yoaF (Uncharacterized protein YoaF), Bacillus subtilis

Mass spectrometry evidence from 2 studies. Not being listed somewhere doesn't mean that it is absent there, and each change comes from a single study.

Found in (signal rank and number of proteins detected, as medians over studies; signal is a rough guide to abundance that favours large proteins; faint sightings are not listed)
  cultured cells; rank 1200 of 1800 (1 study)

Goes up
  3% ethanol (60 min) vs untreated, in stressosome deletion strain — Bacillus subtilis PY79 cells with clean deletion of rsbRA-rsbS and all other stressosome components — 2.7× (n=3)
  3% ethanol (60 min) vs untreated, in rsbRA/rsbS stop-codon strain — Bacillus subtilis PY79 cells with stop codons in rsbRA and rsbS and deletion of other stressosome components — quantified only in Stop ethanol (n=3)